# Gallus gallus UBE2N (UBC core domain-containing protein)

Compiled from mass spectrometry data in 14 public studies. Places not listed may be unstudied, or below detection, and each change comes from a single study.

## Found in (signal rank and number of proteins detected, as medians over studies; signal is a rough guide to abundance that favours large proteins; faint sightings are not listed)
- brain	no. 81 of 6300 (1 study)
- chondrogenic micromass culture	no. 470 of 5900 (1 study)
- midbrain	no. 570 of 5800 (1 study)
- liver	no. 530 of 3300 (2 studies, 440 to 620)
- skeletal muscle	no. 300 of 1000 (1 study)
- DT40 cells	no. 760 of 5100 (2 studies, 680 to 850)
- embryonic fibroblasts	no. 640 of 2300 (1 study)
- breast muscle	no. 280 of 400 (1 study)
- bursa of Fabricius (Gallus gallus with Reticuloendotheliosis virus)	no. 1100 of 5600 (1 study)
- blood plasma	no. 420 of 660 (1 study)

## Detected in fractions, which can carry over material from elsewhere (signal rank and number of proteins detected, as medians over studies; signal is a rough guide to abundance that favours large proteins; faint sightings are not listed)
- egg yolk, extracellular vesicles	no. 110 of 490 (1 study)
- pectoralis major muscle, sarcoplasmic reticulum	no. 240 of 1700 (1 study)
- DT40 cells, chromatin	no. 830 of 5700 (1 study)

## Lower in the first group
- day 6 vs day 1 of chondrogenic culture [chondrogenic micromass cultures from chicken embryonic limb bud chondroprogenitor cells]: 1.7× (n=3)

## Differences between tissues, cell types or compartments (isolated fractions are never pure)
- migrasomes (collagen) vs cell body [Gallus gallus embryo cells]: 1.7× lower (n=3)
- migrasomes (trypsin) vs cell body [Gallus gallus embryo cells]: 2.1× lower (n=2)